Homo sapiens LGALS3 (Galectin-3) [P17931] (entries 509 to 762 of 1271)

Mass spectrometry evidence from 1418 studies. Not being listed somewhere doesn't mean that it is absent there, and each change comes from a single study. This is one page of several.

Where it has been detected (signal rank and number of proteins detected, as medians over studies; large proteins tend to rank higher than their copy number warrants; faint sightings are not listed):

* limbal epithelial stem cells  no. 960 of 4100 (1 study)
* intervertebral disc (Homo sapiens with Mycobacterium tuberculosis)  no. 560 of 1400 (1 study)
* blood serum  no. 470 of 940 (2 studies, 380 to 550)
* right ventricle myocardium  no. 780 of 2600 (1 study)
* BEAS-2B cells  no. 1100 of 5100 (2 studies, 260 to 1900)
* endothelial cells  no. 790 of 2700 (2 studies, 130 to 1400)
* metastatic tumor  no. 700 of 2100 (1 study)
* chorionic villi  no. 420 of 770 (1 study)
* leukocytes  no. 450 of 880 (1 study)
* UMRC-2 cells  no. 750 of 2400 (1 study)
* GSC456 glioblastoma stem cells  no. 1300 of 7000 (1 study)
* NCI-H23 cells  no. 1100 of 5400 (2 studies, 740 to 1500)
* HFFF2 cells (Homo sapiens with Human betaherpesvirus 5)  no. 1300 of 6800 (1 study)
* gingival crevicular fluid  no. 470 of 880 (1 study)
* SU.86.86 cells  no. 1400 of 7900 (1 study)
* kidney tubulointerstitium  no. 1300 of 6800 (1 study)
* aqueous humor  no. 520 of 1100 (3 studies, 340 to 540)
* pancreatic islets  no. 1100 of 4700 (3 studies, 1100 to 1200)
* renal proximal tubular epithelial cells  no. 1400 of 7500 (1 study)
* renal proximal tubular epithelial cells (Homo sapiens with BK polyomavirus)  no. 1400 of 7500 (1 study)
* tumor-associated macrophages  no. 1100 of 4700 (2 studies, 240 to 1900)
* myoblasts  no. 830 of 2700 (2 studies, 740 to 920)
* OKF6/TERT1 cells  no. 1000 of 4100 (1 study)
* 1BR3-hTERT cells  no. 1400 of 7400 (1 study)
* urothelial cells  no. 1400 of 7500 (1 study)
* hCMEC/D3 cells  no. 1200 of 5500 (2 studies, 920 to 1500)
* teratoma  no. 960 of 3400 (1 study)
* cytotrophoblast progenitor cells  no. 890 of 2900 (1 study)
* medulloblastoma  no. 1500 of 7700 (2 studies, 1200 to 1700)
* ACHN cells  no. 970 of 3400 (1 study)
* HFFF-TERT fibroblasts (Homo sapiens with Human betaherpesvirus 5)  no. 1400 of 7000 (2 studies, 830 to 2000)
* HUVEC  no. 1300 of 6300 (6 studies, 280 to 2800)
* blood plasma  no. 510 of 920 (4 studies, 440 to 650)
* thyroid  no. 740 of 1900 (3 studies, 370 to 930)
* frontal cortex  no. 1000 of 3500 (6 studies, 390 to 2000)
* RT-112 cells  no. 860 of 2600 (2 studies, 550 to 1200)
* anterior lens capsule  no. 1200 of 5500 (1 study)
* pancreatic neuroendocrine neoplasm  no. 1400 of 7000 (1 study)
* myoblasts (Homo sapiens with Zika virus)  no. 970 of 3300 (1 study)
* lymphoma cell lines  no. 1600 of 9100 (1 study)
* MFM223 and MDA-MB-231 cells  no. 1400 of 6900 (1 study)
* testis  no. 1100 of 3900 (2 studies, 800 to 1400)
* kidney cortex  no. 960 of 3100 (3 studies, 180 to 1700)
* KM12C cells  no. 1400 of 6800 (1 study)
* AML blasts  no. 1300 of 5800 (2 studies, 930 to 1700)
* H226 cells  no. 980 of 3100 (1 study)
* entorhinal cortex  no. 1200 of 4800 (1 study)
* high-grade glioma  no. 1000 of 3500 (2 studies, 880 to 1200)
* 143B cells  no. 1200 of 4500 (1 study)
* HCC38 cells  no. 550 of 960 (1 study)
* BJ fibroblasts  no. 890 of 2500 (1 study)
* lens  no. 560 of 980 (1 study)
* prefrontal cortex  no. 1300 of 5100 (2 studies, 530 to 2000)
* pancreatic ductal adenocarcinoma cells  no. 690 of 1400 (1 study)
* brain microvascular endothelial cells  no. 1300 of 4900 (5 studies, 900 to 1800)
* bone marrow plasma cells  no. 1300 of 4900 (2 studies, 880 to 1700)
* Hs 766T cells  no. 890 of 2400 (2 studies, 800 to 990)
* ML-2 cells  no. 1400 of 5800 (1 study)
* urothelial cells (Homo sapiens with BK polyomavirus)  no. 1600 of 7500 (1 study)
* colon cancer cells  no. 1500 of 6100 (1 study)
* metastatic pancreatic ductal adenocarcinoma tumor  no. 1600 of 7000 (1 study)
* dermal lymphatic endothelial cells  no. 1300 of 4600 (1 study)
* ARPE-19 cells  no. 1500 of 6600 (2 studies, 620 to 2400)
* differentiated neural progenitor cells  no. 1400 of 5900 (1 study)
* kidney tubules  no. 1300 of 5000 (1 study)
* middle temporal gyrus  no. 1100 of 3200 (1 study)
* PANC-1 and stellate cell co-culture  no. 880 of 2200 (1 study)
* myospheres  no. 940 of 2500 (1 study)
* ERα-CALUX cells  no. 1300 of 4700 (1 study)
* SNU-387 cells  no. 1500 of 6300 (2 studies, 100 to 2900)
* RPE1 cells  no. 1200 of 3800 (4 studies, 830 to 1200)
* podocytes  no. 940 of 2400 (1 study)
* Hs 578T cells  no. 1500 of 5800 (1 study)
* A375 cells  no. 1400 of 5600 (14 studies, middle half 890 to 1700)
* CD4+ CAR-T cells  no. 1400 of 5100 (1 study)
* brain endothelial cells  no. 1800 of 8500 (1 study)
* CD4+CCR6+ T cells  no. 1400 of 5000 (1 study)
* brain  no. 1300 of 4500 (4 studies, 1000 to 1900)
* peripheral blood mononuclear cells  no. 1600 of 6300 (3 studies, 390 to 2700)
* cerebral cortex  no. 1500 of 5500 (5 studies, 830 to 1900)
* SK-MEL-147 cells  no. 1800 of 8000 (1 study)
* sensorimotor cortex  no. 1100 of 3200 (1 study)
* hippocampus  no. 1300 of 4100 (4 studies, 1000 to 1400)
* SK-N-SH cells (Homo sapiens with Severe acute respiratory syndrome coronavirus 2)  no. 1400 of 4600 (1 study)
* gingival epithelial cells  no. 680 of 1100 (1 study)
* epithelial cells  no. 1100 of 2900 (1 study)
* WPMY-1 cells  no. 1100 of 3100 (1 study)
* follicular fluid  no. 640 of 980 (1 study)
* retina  no. 1300 of 4100 (2 studies, 330 to 2300)
* cerebrospinal fluid  no. 760 of 1400 (4 studies, 740 to 840)
* SF188 cells  no. 1100 of 2800 (1 study)
* pancreatic β-like cell spheroids  no. 1000 of 2400 (1 study)
* low-density neutrophils  no. 1200 of 3200 (1 study)
* intervertebral disc  no. 770 of 1400 (1 study)
* HepAD38 cells  no. 1400 of 4400 (1 study)
* hepatocyte spheroids  no. 1200 of 3200 (1 study)
* MOLM-13 cells  no. 1800 of 7600 (2 studies, 1500 to 2200)
* ovarian clear cell carcinoma cells  no. 1600 of 6100 (1 study)
* CA1 region of hippocampus  no. 1500 of 5300 (1 study)
* H460 cells  no. 1500 of 4800 (2 studies, 46 to 2900)
* DKFZ-BT40 cells  no. 1600 of 5600 (1 study)
* mesenchymal stem cells  no. 1500 of 4800 (4 studies, 760 to 2900)
* paraganglioma  no. 1300 of 3500 (1 study)
* olfactory bulb  no. 1200 of 3000 (2 studies, 520 to 1800)
* H1299 cells  no. 1800 of 7300 (3 studies, 1200 to 2500)
* bone marrow  no. 1300 of 3800 (2 studies, 890 to 1800)
* SK-N-SH cells (Homo sapiens with West Nile virus)  no. 1200 of 3200 (1 study)
* naive B cells  no. 1200 of 3300 (2 studies, 930 to 1600)
* fibroblasts (Homo sapiens with Murine respirovirus)  no. 1900 of 7300 (1 study)
* A549-ACE2 cells (Homo sapiens with Severe acute respiratory syndrome coronavirus 2)  no. 1600 of 5400 (2 studies, 640 to 2600)
* liver spheroids  no. 1700 of 5900 (1 study)
* white matter  no. 1300 of 3600 (3 studies, 460 to 2300)
* SK-N-SH cells  no. 1300 of 3300 (1 study)
* granulosa cells  no. 1400 of 4000 (4 studies, 490 to 2300)
* cerebellum  no. 1400 of 3700 (5 studies, 1100 to 1800)
* LN-18 cells  no. 1100 of 2300 (1 study)
* SCC13 cells  no. 1500 of 4400 (1 study)
* CD4+ T cells  no. 2000 of 7700 (2 studies, 1100 to 2900)
* HMC3 cells  no. 2000 of 8100 (2 studies, 870 to 3200)
* Flp-In 293 cells  no. 2000 of 7700 (1 study)
* QBI-293 cells  no. 1900 of 7000 (1 study)
* SD-1 cells  no. 1700 of 5700 (1 study)
* amygdala  no. 950 of 1700 (1 study)
* sperm  no. 1500 of 4500 (6 studies, 210 to 2600)
* skeletal muscle fibers  no. 1000 of 2000 (6 studies, 420 to 1400)
* U2OS cells  no. 1900 of 6500 (14 studies, middle half 1300 to 2500)
* pleura  no. 1700 of 5500 (1 study)
* glomerulus  no. 930 of 1600 (4 studies, 520 to 2200)
* HepG2 cells  no. 1900 of 6400 (18 studies, middle half 940 to 2700)
* A549-ACE2 cells  no. 1700 of 5400 (2 studies, 630 to 2800)
* 786-O cells  no. 1100 of 2200 (1 study)
* skeletal muscle  no. 1100 of 2400 (11 studies, middle half 800 to 1500)
* hESC-derived organoids  no. 2000 of 7200 (1 study)
* KM12SM cells  no. 1900 of 6700 (1 study)
* Huh-7 Lunet cells  no. 1200 of 2700 (1 study)
* B-ALL cells  no. 1000 of 1800 (1 study)
* SK-N-SH cells (Homo sapiens with Japanese encephalitis virus)  no. 1300 of 3200 (1 study)
* urothelial tumor cells  no. 1400 of 3700 (1 study)
* mitral valve  no. 1300 of 3000 (1 study)
* bone marrow stromal stem cells  no. 1400 of 3700 (1 study)
* MelJuSo cells  no. 1700 of 5000 (2 studies, 1600 to 1800)
* Caki-1 cells  no. 1200 of 2800 (2 studies, 1200 to 1300)
* hippocampal graft (Homo sapiens with Mus musculus)  no. 2100 of 7600 (1 study)
* NCM460 cells  no. 890 of 1300 (1 study)
* internal thoracic artery endothelial cells  no. 1300 of 3000 (1 study)
* LPS141 cells  no. 2000 of 6600 (1 study)
* HEK293 cells  no. 1900 of 6000 (32 studies, middle half 1600 to 2700)
* T24 cells  no. 1600 of 4400 (4 studies, 860 to 2700)
* AC16 cells (Homo sapiens with Severe acute respiratory syndrome coronavirus 2)  no. 1600 of 4400 (1 study)
* JJN-3 cells  no. 2300 of 8400 (1 study)
* C-28/I2 cells  no. 1600 of 3800 (1 study)
* LN-229 cells  no. 1100 of 2000 (2 studies, 490 to 1800)
* HT-1080 cells  no. 1800 of 5000 (5 studies, 630 to 4700)
* RKO cells  no. 1600 of 4200 (5 studies, 1500 to 1900)
* HEK293 Flp-In cells  no. 2300 of 8400 (1 study)
* premotor cortex  no. 1600 of 3700 (1 study)
* dermal microvascular endothelial cells  no. 2100 of 6700 (2 studies, 1400 to 2800)
* infected red blood cells (Plasmodium falciparum with Homo sapiens)  no. 1100 of 1900 (1 study)
* induced neurons  no. 2300 of 8000 (2 studies, 1900 to 2700)
* placenta  no. 1300 of 2500 (1 study)
* ECRF24 cells  no. 1500 of 3300 (1 study)
* 293T cells (Homo sapiens with Severe acute respiratory syndrome coronavirus 2)  no. 2300 of 7600 (1 study)
* liver  no. 1800 of 4800 (17 studies, middle half 1400 to 2400)
* LP-1 cells  no. 2400 of 8100 (1 study)
* iPSC-derived dopaminergic neurons  no. 2500 of 8800 (1 study)
* placenta barrier model  no. 2200 of 7000 (1 study)
* U937 cells  no. 1900 of 5400 (6 studies, 1200 to 4200)
* 293T cells  no. 2300 of 7600 (1 study)
* placental villi  no. 1500 of 3200 (1 study)
* RCC4 cells  no. 2100 of 6300 (1 study)
* A549-hACE2 cells  no. 2200 of 6700 (1 study)
* stem cell-derived cardiomyocyte aggregates  no. 1700 of 4000 (1 study)
* 22Rv1 cells  no. 1900 of 5000 (2 studies, 730 to 3100)
* THP-1 cells  no. 1900 of 4800 (14 studies, middle half 510 to 2400)
* A549-hACE2 cells (Homo sapiens with Severe acute respiratory syndrome coronavirus 2)  no. 2200 of 6700 (1 study)
* mobilized peripheral blood CD34+ cells  no. 2500 of 8300 (1 study)
* urothelial tumoroids  no. 1700 of 3800 (1 study)
* placental villi (Homo sapiens with Zika virus)  no. 1600 of 3200 (1 study)
* naive pluripotent stem cells  no. 1800 of 4300 (1 study)
* NB4 cells  no. 2000 of 4900 (2 studies, 1300 to 2600)
* HCCLM3 cells  no. 2200 of 5800 (1 study)
* Mono-Mac-6 cells  no. 2300 of 6000 (1 study)
* HFF cells infected with parasites (Toxoplasma gondii with Homo sapiens)  no. 1900 of 4000 (1 study)
* NCI-H929 cells  no. 2700 of 8500 (1 study)
* cardiac microtissue  no. 1700 of 3300 (1 study)
* SaOS-2 cells  no. 2200 of 5400 (2 studies, 1600 to 2800)
* Hep3B2.1-7 cells  no. 2400 of 6600 (1 study)
* pheochromocytoma cells  no. 1800 of 3600 (1 study)
* medulla oblongata  no. 1600 of 2900 (1 study)
* A549 cells (Homo sapiens with Human adenovirus C serotype 5)  no. 2300 of 5600 (1 study)
* iPSC-derived cardiomyocytes  no. 2400 of 6100 (6 studies, 690 to 5500)
* TIG-3 cells  no. 2500 of 6700 (1 study)
* BxPC-3 cells  no. 1800 of 3300 (3 studies, 780 to 1800)
* U1 cells (Homo sapiens with Human immunodeficiency virus 1)  no. 2500 of 6400 (1 study)
* embryoid bodies  no. 2100 of 4700 (1 study)
* cortical organoids  no. 2200 of 4900 (3 studies, 1200 to 2500)
* dentate gyrus  no. 2200 of 4900 (1 study)
* SH-SY5Y cells  no. 2700 of 7500 (9 studies, middle half 2200 to 3900)
* RC-K8 cells  no. 2800 of 7800 (1 study)
* parietal cortex  no. 1900 of 3700 (1 study)
* C1R cells  no. 1500 of 2200 (1 study)
* SCaBER cells  no. 2400 of 5400 (1 study)
* 2-cell embryo  no. 2500 of 6100 (1 study)
* RH36 cells  no. 2100 of 4300 (1 study)
* substantia nigra  no. 2300 of 5000 (2 studies, 2200 to 2500)
* temporal lobe  no. 2000 of 3800 (1 study)
* intracellular in epithelial cells (Pseudomonas aeruginosa with Homo sapiens)  no. 2200 of 4200 (1 study)
* MM.1S cells  no. 2600 of 5900 (5 studies, 1200 to 4700)
* VM-Cub-1 cells  no. 1600 of 2400 (1 study)
* iPSC-derived midbrain dopaminergic neurons  no. 2800 of 6800 (2 studies, 1000 to 4500)
* ChiPS4 cells  no. 2100 of 3900 (1 study)
* intrahepatic cholangiocarcinoma cell lines  no. 1700 of 2700 (1 study)
* CD34+ hematopoietic stem/progenitor cells  no. 2800 of 7000 (1 study)
* LM2 cells  no. 2900 of 7400 (1 study)
* diffuse intrinsic pontine glioma cells  no. 1700 of 2600 (1 study)
* OCI-AML2 cells  no. 2700 of 6100 (1 study)
* AML cells  no. 2800 of 6300 (2 studies, 1800 to 3800)
* 3D bone model  no. 2100 of 3300 (1 study)
* peripheral blood leukemia cells  no. 2700 of 5600 (3 studies, 1800 to 3100)
* soleus muscle  no. 2400 of 4700 (2 studies, 2400 to 2500)
* HEK293T cells  no. 2900 of 6700 (14 studies, middle half 2200 to 3700)
* double-positive cells  no. 2700 of 5800 (1 study)
* WaGa cells (Homo sapiens with Merkel cell polyomavirus)  no. 2300 of 4000 (1 study)
* OVSAHO cells  no. 2500 of 5000 (1 study)
* leukemic stem/progenitor cells  no. 3200 of 7800 (1 study)
* A549 cells (Homo sapiens with Simian adenovirus Y25 with Severe acute respiratory syndrome coronavirus 2)  no. 2900 of 6400 (1 study)
* CD8+ T cell clones  no. 2000 of 2800 (1 study)
* OV231 cells  no. 3100 of 7200 (1 study)
* T-REx-293 cells  no. 3100 of 7100 (2 studies, 2900 to 3300)
* RPMI-8226 cells  no. 2900 of 6200 (2 studies)
* neurons  no. 2800 of 5800 (1 study)
* differentiated neurons  no. 2100 of 3200 (1 study)
* occipital cortex  no. 2300 of 3800 (1 study)
* THP-1 cells (Homo sapiens with Semliki Forest virus)  no. 2700 of 4900 (1 study)
* HUVEC-CS cells  no. 2900 of 5900 (1 study)
* stem cell-derived cerebral organoids  no. 2900 of 5600 (1 study)
* embryonic stem cells  no. 3700 of 9000 (1 study)
* acute myeloid leukemia cells  no. 2500 of 4300 (1 study)
* OCI-AML3 cells  no. 3100 of 6000 (1 study)
* ES-2 cells  no. 2700 of 4800 (1 study)
* A375R cells  no. 3000 of 5600 (1 study)
* bladder cancer cell lines  no. 2800 of 4900 (1 study)
* MM6 cells  no. 3200 of 5900 (1 study)
* Ewing sarcoma xenograft tumors (Homo sapiens with Mus musculus)  no. 3100 of 5600 (1 study)
* PL-21 cells  no. 3200 of 5700 (1 study)
* neural progenitor cells  no. 3200 of 5700 (3 studies, 780 to 4900)
* giant cell tumor of bone cells  no. 3600 of 7000 (1 study)
* osteosarcoma cells  no. 3600 of 7100 (1 study)
* peripheral blood AML blasts  no. 3300 of 5500 (1 study)
* KURAMOCHI cells  no. 3100 of 5100 (1 study)
* KM12L4a cells  no. 3300 of 5600 (1 study)
* NCI-H2030 cells  no. 3300 of 5000 (1 study)
* UM-UC-3 cells  no. 3400 of 5200 (1 study)
* SET-2 cells  no. 3700 of 5900 (1 study)